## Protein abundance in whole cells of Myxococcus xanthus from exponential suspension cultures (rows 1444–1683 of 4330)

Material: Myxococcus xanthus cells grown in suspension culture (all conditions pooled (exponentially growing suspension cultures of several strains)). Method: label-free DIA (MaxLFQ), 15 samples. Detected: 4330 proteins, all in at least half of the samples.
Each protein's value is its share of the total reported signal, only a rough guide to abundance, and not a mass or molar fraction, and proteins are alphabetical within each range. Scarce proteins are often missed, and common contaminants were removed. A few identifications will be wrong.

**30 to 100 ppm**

| gene | protein id | protein |
| --- | --- | --- |
| agmH | Q1D3G9 | Lysophospholipase AgmH |
| batB | Q1D0M3 | BatB protein |
| cefD | Q1D0C8 | Isopenicillin N epimerase |
| cheA4 | Q1D8X0 | Sensor histidine kinase/response regulator CheA4 |
| clpS | Q1CZL3 | ATP-dependent Clp protease adapter protein ClpS |
| der | Q1D5X5 | GTPase Der |
| dmpA | Q1D8F1 | D-aminopeptidase |
| dnaE | Q1D042 | DNA-directed DNA polymerase |
| exoD | Q1CW58 | Exopolysaccharide synthesis protein ExoD |
| fhs | Q1DFW5 | Formate--tetrahydrofolate ligase |
| fni | Q1D2E7 | Isopentenyl-diphosphate delta-isomerase |
| glgX | Q1DC37 | Glycogen operon protein GlgX homolog |
| gspG | Q1D9E4 | General secretion pathway protein G |
| hemG | Q1DCS3 | Protoporphyrinogen oxidase |
| hprK | Q1CY36 | HPr kinase/phosphorylase |
| hutF | Q1DDK2 | Formiminoglutamate deiminase |
| kynA | Q1CVR6 | Tryptophan 2,3-dioxygenase |
| menD | Q1D6K1 | 2-succinyl-5-enolpyruvyl-6-hydroxy-3-cyclohexene-1-carboxylate synthase |
| mvaD | Q1D2F0 | Diphosphomevalonate decarboxylase |
| MXAN_0072 | Q1DG68 | Thioesterase family domain protein |
| MXAN_0073 | Q1DG67 | Thioesterase family domain protein |
| MXAN_0219 | Q1DFS2 | Alginate export domain-containing protein |
| MXAN_0296 | Q1DFJ7 | Peptidase, S1C (Protease Do) subfamily |
| MXAN_0316 | Q1DFH7 | GNAT family N-acetyltransferase |
| MXAN_0344 | Q1DFF5 | Metallophosphoesterase |
| MXAN_0362 | Q1DFD7 | Putative pilus biogenesis operon protein |
| MXAN_0422 | Q1DF80 | Acyl-CoA dehydrogenase |
| MXAN_0446 | Q1DF57 | DUF4340 domain-containing protein |
| MXAN_0460 | Q1DF43 | Response regulator |
| MXAN_0582 | Q1DES3 | DUF2135 domain-containing protein |
| MXAN_0612 | Q1DEP3 | Histidine kinase |
| MXAN_0618 | Q1DEN7 | Dihydroxyacetone kinase family protein |
| MXAN_0622 | Q1DEN3 | ABC transporter, ATP-binding protein |
| MXAN_0644 | Q1DEL1 | Peptidase, M1 (Aminopeptidase N) family |
| MXAN_0652 | Q1DEK3 | HipA-like kinase domain-containing protein |
| MXAN_0656 | Q1DEJ9 | Uncharacterized protein |
| MXAN_0675 | Q1DEI0 | Activator of Hsp90 ATPase homologue 1/2-like C-terminal domain-containing protein |
| MXAN_0752 | Q1DEA5 | WD domain G-beta repeat protein |
| MXAN_0764 | Q1DE93 | Peptidase, M24 (Methionyl aminopeptidase 1) family |
| MXAN_0825 | Q1DE35 | SnoaL-like domain-containing protein |
| MXAN_0878 | Q1DDY4 | Methyl-accepting chemotaxis protein |
| MXAN_0937 | Q1DDS5 | Sigma-54 dependent DNA-binding response regulator |
| MXAN_0949 | Q1DDR3 | AMP-binding protein |
| MXAN_0987 | Q1DDM5 | N-acetylmuramoyl-L-alanine amidase, family 2 |
| MXAN_1000 | Q1DDL2 | Putative membrane protein |
| MXAN_1023 | Q1DDI9 | Putative pristinamycin I synthase 3 |
| MXAN_1099 | Q1DDB4 | Uncharacterized protein |
| MXAN_1120 | Q1DD93 | Uncharacterized protein |
| MXAN_1158 | Q1DD55 | MIP18 family-like domain-containing protein |
| MXAN_1171 | Q1DD42 | Oxidoreductase, short chain dehydrogenase/reductase family |
| MXAN_1193 | Q1DD21 | Conserved domain protein |
| MXAN_1345 | Q1DCM1 | Sigma-54 dependent transcriptional regulator, Fis family |
| MXAN_1359 | Q1DCK7 | Uncharacterized protein |
| MXAN_1372 | Q1DCJ4 | Uncharacterized protein |
| MXAN_1391 | Q1DCH5 | S1 RNA binding domain protein |
| MXAN_1412 | Q1DCF4 | Putative serine/threonine protein phosphatase |
| MXAN_1420 | Q1DCE6 | Peptidase M3 |
| MXAN_1458 | Q1DCA8 | THUMP domain/methyltransferase domain protein |
| MXAN_1493 | Q1DC78 | Uncharacterized protein |
| MXAN_1549 | Q1DC22 | Putative membrane protein |
| MXAN_1550 | Q1DC21 | DUF4340 domain-containing protein |
| MXAN_1560 | Q1DC11 | Aminotransferase, class I |
| MXAN_1573 | Q1DBZ8 | AMP-binding enzyme |
| MXAN_1606 | Q1DBW5 | Uncharacterized protein TP-0789 domain-containing protein |
| MXAN_1612 | Q1DBV9 | Uncharacterized protein |
| MXAN_1632 | Q1DBT9 | Right handed beta helix domain-containing protein |
| MXAN_1644 | Q1DBS7 | Putative epoxide hydrolase |
| MXAN_1689 | Q1DBN2 | Lipoprotein |
| MXAN_1805 | Q1DBC2 | Uncharacterized protein |
| MXAN_1892 | Q1DB36 | Putative serine/threonine protein kinase |
| MXAN_1919 | Q1DB10 | TonB family protein |
| MXAN_1944 | Q1DAZ1 | Glycosyl transferase, group 2 family protein |
| MXAN_1947 | Q1DAY8 | Putative UDP-glucose 4-epimerase |
| MXAN_1962 | Q1DAX6 | Uncharacterized protein |
| MXAN_1988 | Q1DAV0 | RlmI-like PUA domain-containing protein |
| MXAN_1990 | Q1DAU9 | Caib/baif family protein |
| MXAN_1996 | Q1DAU2 | Uncharacterized protein |
| MXAN_1998 | Q1DAU0 | Putative competence lipoprotein ComL |
| MXAN_2045 | Q1DAP9 | DUF192 domain-containing protein |
| MXAN_2050 | Q1DAP4 | Response regulator |
| MXAN_2060 | Q1DAN4 | Gamma-butyrobetaine hydroxylase-like N-terminal domain-containing protein |
| MXAN_2064 | Q1DAN0 | Hydrolase, carbon-nitrogen family |
| MXAN_2077 | Q1DAL7 | Protein kinase domain protein |
| MXAN_2087 | Q1DAK7 | Uncharacterized protein |
| MXAN_2194 | Q1DAA6 | Putative lipoprotein |
| MXAN_2245 | Q1DA57 | Methyltransferase type 12 domain-containing protein |
| MXAN_2256 | Q1DA46 | Putative thioredoxin |
| MXAN_2278 | Q1DA24 | Aspartate kinase/homoserine dehydrogenase |
| MXAN_2282 | Q1DA20 | Oxidoreductase, zinc-binding dehydrogenase family |
| MXAN_2400 | Q1D9Q3 | DUF2381 family protein |
| MXAN_2458 | Q1D9J5 | DUF1521 domain-containing protein |
| MXAN_2501 | Q1D9F3 | Sigma-54 dependent transcriptional regulator, Fis family |
| MXAN_2503 | Q1D9F1 | General secretion pathway protein M |
| MXAN_2563 | Q1D991 | Putative lipoprotein |
| MXAN_2568 | Q1D986 | Hydrolase, NUDIX family |
| MXAN_2587 | Q1D967 | Rhodanese domain-containing protein |
| MXAN_2622 | Q1D932 | DUF2071 domain-containing protein |
| MXAN_2641 | Q1D913 | Pyridoxal phosphate homeostasis protein |
| MXAN_2662 | Q1D8Z2 | Hydrolase, NUDIX family |
| MXAN_2671 | Q1D8Y3 | Response regulator |
| MXAN_2677 | Q1D8X9 | Peptidase M10 metallopeptidase domain-containing protein |
| MXAN_2680 | Q1D8X6 | Serine/threonine protein kinase |
| MXAN_2693 | Q1D8W3 | PatA-like N-terminal domain-containing protein |
| MXAN_2694 | Q1D8W2 | Putative GTP-binding protein |
| MXAN_2703 | Q1D8V3 | Putative cAMP phosphodiesterases class-II |
| MXAN_2805 | Q1D8K1 | PBS lyase HEAT-like repeat protein |
| MXAN_2811 | Q1D8J5 | Oxidoreductase, FAD-dependent |
| MXAN_2882 | Q1D8D0 | Antibiotic biosynthesis monooxygenase family protein |
| MXAN_2895 | Q1D8B7 | ATPase, AAA family |
| MXAN_2980 | Q1D834 | Serine/threonine protein kinase |
| MXAN_2986 | Q1D828 | ATPase AAA-type core domain-containing protein |
| MXAN_3033 | Q1D7Y1 | Methyltransferase, UbiE/COQ5 family |
| MXAN_3080 | Q1D7U0 | Phasin family protein |
| MXAN_3169 | Q1D7K1 | Putative membrane protein |
| MXAN_3282 | Q1D792 | PUA domain-containing protein |
| MXAN_3329 | Q1D745 | Tetratricopeptide repeat protein |
| MXAN_3330 | Q1D744 | 1-acyl-sn-glycerol-3-phosphate acyltransferase |
| MXAN_3338 | Q1D736 | Serine/threonine protein kinase |
| MXAN_3342 | Q1D734 | Transcription factor zinc-finger domain-containing protein |
| MXAN_3344 | Q1D731 | Transglycosylase SLT domain protein |
| MXAN_3383 | Q1D6Z3 | Uncharacterized protein |
| MXAN_3411 | Q1D6W5 | Uncharacterized protein |
| MXAN_3620 | Q1D6B6 | Polyketide synthase type I |
| MXAN_3623 | Q1D6B3 | Putative glutathione S-transferase |
| MXAN_3632 | Q1D6A4 | Luciferase-like monooxygenase family protein |
| MXAN_3668 | Q1D668 | Methyl accepting chemotaxis protein |
| MXAN_3683 | Q1D653 | Putative sugar phosphotransferase |
| MXAN_3744 | Q1D5Z7 | Transporter |
| MXAN_3778 | Q1D5W3 | DnaK family protein |
| MXAN_3802 | Q1D5T9 | Uncharacterized protein |
| MXAN_3902 | Q1D5J1 | Uncharacterized protein |
| MXAN_3903 | Q1D5J0 | Efflux transporter, AcrB/AcrD/AcrF family, inner membrane component |
| MXAN_3905 | Q1D5I8 | Efflux transporter, outer membrane efflux protein |
| MXAN_3976 | Q1D5B7 | ATPase |
| MXAN_4020 | Q1D574 | Sigma-54 dependent transcriptional regulator, Fis family |
| MXAN_4027 | Q1D567 | NAD-dependent epimerase/dehydratase domain-containing protein |
| MXAN_4028 | Q1D566 | Putative acyltransferase |
| MXAN_4044 | Q1D550 | Cytidine and deoxycytidylate deaminase zinc-binding domain protein |
| MXAN_4081 | Q1D514 | Putative ATP-dependent RNA helicase RhlE |
| MXAN_4174 | Q1D4S4 | ABC transporter, ATP-binding protein |
| MXAN_4178 | Q1D4S0 | ClpA/B family protein |
| MXAN_4335 | Q1D4B4 | Hydrolase, NUDIX family |
| MXAN_4356 | Q1D494 | Transcriptional regulator, LysR family |
| MXAN_4385 | Q1D465 | Beta-alanyl-CoA:ammonia lyase |
| MXAN_4529 | Q1D3S6 | Polyketide synthase type I |
| MXAN_4561 | Q1D3P4 | Tetratricopeptide repeat protein |
| MXAN_4573 | Q1D3N2 | DEAD/DEAH box helicase |
| MXAN_4614 | Q1D3J1 | Glycosyl transferase, group 1 family protein |
| MXAN_4653 | Q1D3F4 | Putative lipoprotein |
| MXAN_4678 | Q1D3C9 | ATPase, AAA family |
| MXAN_4686 | Q1D3C1 | Outer membrane protein beta-barrel domain-containing protein |
| MXAN_4700 | Q1D3A7 | Serine/threonine protein kinase |
| MXAN_4713 | Q1D398 | Putative lipopolysaccharide core biosynthesis mannosyltransferase |
| MXAN_5023 | Q1D2E5 | TonB dependent receptor |
| MXAN_5032 | Q1D2D6 | Efflux transporter, HAE1 family, inner membrane component |
| MXAN_5048 | Q1D2C0 | Sigma-54 dependent transcriptional regulator, Fis family |
| MXAN_5058 | Q1D2B0 | Ribonucleoside-diphosphate reductase subunit beta |
| MXAN_5094 | Q1D275 | Luciferase-like monooxygenase family protein |
| MXAN_5109 | Q1D260 | DUF1611 domain-containing protein |
| MXAN_5172 | Q1D1Z8 | Radical SAM domain protein |
| MXAN_5192 | Q1D1X8 | PBS lyase HEAT repeat-like domain protein |
| MXAN_5197 | Q1D1X3 | Thioredoxin domain protein |
| MXAN_5214 | Q1D1V7 | Peptidase M14 domain-containing protein |
| MXAN_5238 | Q1D1T3 | GrpB family protein |
| MXAN_5290 | Q1D1N1 | Putative lipoprotein |
| MXAN_5317 | Q1D1K5 | Putative daunorubicin resistance ABC transporter, ATP-binding subunit |
| MXAN_5321 | Q1D1K2 | DUF2760 domain-containing protein |
| MXAN_5323 | Q1D1K0 | Heat shock protein 70 family protein |
| MXAN_5334 | Q1D1I9 | Conserved domain protein |
| MXAN_5406 | Q1D1C0 | YdhG-like domain-containing protein |
| MXAN_5551 | Q1D0Y3 | SEC-C motif domain protein |
| MXAN_5567 | Q1D0W7 | Uncharacterized protein |
| MXAN_5634 | Q1D0Q0 | Putative membrane protein |
| MXAN_5660 | Q1D0M5 | Putative batD protein |
| MXAN_5688 | Q1D0J7 | Response regulator |
| MXAN_5700 | Q1D0I5 | Putative lipoprotein |
| MXAN_5701 | Q1D0I4 | Conserved domain protein |
| MXAN_5721 | Q1D0G4 | Metallo-beta-lactamase family protein |
| MXAN_5737 | Q1D0E9 | Putative lipoprotein |
| MXAN_5739 | Q1D0E7 | Putative lipoprotein |
| MXAN_5740 | Q1D0E6 | Glycosyl transferase, group 2 |
| MXAN_5839 | Q1D047 | Peptidase, U32 family |
| MXAN_5849 | Q1D037 | WGR domain protein |
| MXAN_5850 | Q1D036 | NAD dependent epimerase/dehydratase family protein |
| MXAN_5892 | Q1CZZ4 | Aldose 1-epimerase family protein |
| MXAN_5950 | Q1CZT6 | HD domain protein |
| MXAN_6085 | Q1CZF3 | Photosynthetic protein synthase I |
| MXAN_6103 | Q1CZD5 | Putative transcriptional regulator |
| MXAN_6190 | Q1CZ52 | Transporter, solute:sodium symporter (SSS) family |
| MXAN_6194 | Q1CZ48 | Bacillithiol biosynthesis deacetylase BshB1 |
| MXAN_6195 | Q1CZ47 | Glycosyl transferase, group 1 family protein |
| MXAN_6276 | Q1CYX0 | Activator of Hsp90 ATPase homologue 1/2-like C-terminal domain-containing protein |
| MXAN_6310 | Q1CYT8 | AhpC/TSA family protein |
| MXAN_6333 | Q1CYR5 | Uncharacterized protein |
| MXAN_6357 | Q1CYP2 | Oxidoreductase, FAD-binding |
| MXAN_6461 | Q1CYD9 | RNA polymerase sigma-70 factor, ECF subfamily |
| MXAN_6467 | Q1CYD4 | Putative lipoprotein |
| MXAN_6625 | Q1CXY0 | Uncharacterized protein |
| MXAN_6641 | Q1CXW5 | Uncharacterized protein |
| MXAN_6688 | Q1CXR8 | Histidine kinase |
| MXAN_6758 | Q1CXJ8 | Putative zinc-finger domain-containing protein |
| MXAN_6798 | Q1CXF8 | Type I restriction enzyme R protein N-terminal domain-containing protein |
| MXAN_6878 | Q1CX80 | Putative dihydroneopterin aldolase |
| MXAN_6961 | Q1CWZ7 | PBS lyase HEAT-like repeat protein |
| MXAN_6988 | Q1CWX1 | Acetyl-CoA acetyltransferase family protein |
| MXAN_7024 | Q1CWT6 | Response regulator |
| MXAN_7025 | Q1CWT5 | DnaK family protein |
| MXAN_7048 | Q1CWR2 | DUF1444 domain-containing protein |
| MXAN_7058 | Q1CWQ2 | Ornithine cyclodeaminase/mu-crystallin family protein |
| MXAN_7062 | Q1CWP8 | Probable transcriptional regulatory protein MXAN_7062 |
| MXAN_7108 | Q1CWK2 | Putative lipoprotein |
| MXAN_7156 | Q1CWF4 | Putative ribose-phosphate pyrophosphokinase |
| MXAN_7159 | Q1CWF1 | Bacterial lipid A biosynthesis acyltransferase |
| MXAN_7381 | Q1CVT5 | Iron-sulfur cluster-binding protein, Rieske family |
| MXAN_7451 | Q1CVL7 | Glycosyl transferase, WecB/TagA/CpsF family |
| nudC | Q1DF24 | NADH pyrophosphatase |
| panC | Q1DAN8 | Pantothenate synthetase |
| panE | Q1D7P9 | 2-dehydropantoate 2-reductase |
| parA | Q1CVJ3 | Chromosome partitioning protein ParA |
| pdxH | Q1DCS1 | Pyridoxine/pyridoxamine 5'-phosphate oxidase |
| phoP1 | Q1D334 | DNA-binding response regulator phoP1 |
| phoU | Q1D319 | Phosphate-specific transport system accessory protein PhoU |
| pilC | Q1D0A0 | Type IV pilus assembly protein PilC |
| pilR | Q1D0A2 | Pilin regulatory protein PilR |
| plsX | Q1D9B1 | Phosphate acyltransferase |
| pomZ | Q1DEM0 | Cell division protein PomZ |
| ppc | Q1D3N4 | Phosphoenolpyruvate carboxylase |
| purN | Q1D8V6 | Phosphoribosylglycinamide formyltransferase |
| rimO | Q1DC90 | Ribosomal protein uS12 methylthiotransferase RimO |
| rlmE | Q1D841 | Ribosomal RNA large subunit methyltransferase E |
| rnc | Q1D5X9 | Ribonuclease 3 |
| rnz | Q1DEJ2 | Ribonuclease Z |
| rpoN | Q1DDF1 | RNA polymerase sigma-54 factor |
| tesB | Q1D5R3 | Acyl-CoA thioesterase II |
| tpx | Q1CYA4 | Thiol peroxidase |
| treS | Q1D652 | Trehalose synthase |
| treZ | Q1DEW3 | Malto-oligosyltrehalose trehalohydrolase |
| trpC | Q1CZH5 | Indole-3-glycerol phosphate synthase |
| ung | Q1DE97 | Uracil-DNA glycosylase |
| ybeY | Q1D375 | Endoribonuclease YbeY |